## Glycine max PR1-8 (Pathosis-related protein 1)

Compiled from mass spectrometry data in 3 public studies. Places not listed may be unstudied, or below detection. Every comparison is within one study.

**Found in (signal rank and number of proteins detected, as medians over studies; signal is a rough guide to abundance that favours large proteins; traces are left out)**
* leaf [no. 650 of 1800 (2 studies, 220 to 1100)]

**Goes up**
* low phosphate vs high phosphate, in first trifoliate leaves of soybean (Williams 82) seedlings grown hydroponically: 6.9× (n=3)
* Tetranychus urticae infestation (21 days) vs not infested, in leaves of soybean plants (Glycine max): quantified only in infested 21 days (n=3)